Title: Bos taurus SELENOP Selenoprotein P

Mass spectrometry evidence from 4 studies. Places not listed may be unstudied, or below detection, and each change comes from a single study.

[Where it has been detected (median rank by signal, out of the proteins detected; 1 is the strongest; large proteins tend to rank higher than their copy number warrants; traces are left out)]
vitreous humor  #360 of 1200 (1 study)
blood serum  #250 of 400 (1 study)
kidney  #3600 of 5200 (1 study)

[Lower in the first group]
heat inactivation after EV depletion vs no heat inactivation [small extracellular vesicles isolated by ultracentrifugation from foetal bovine serum]: 3.2-fold (n=3)
heat inactivation after EV depletion vs heat inactivation before EV depletion [small extracellular vesicles isolated by ultracentrifugation from foetal bovine serum]: 2.4-fold (n=3)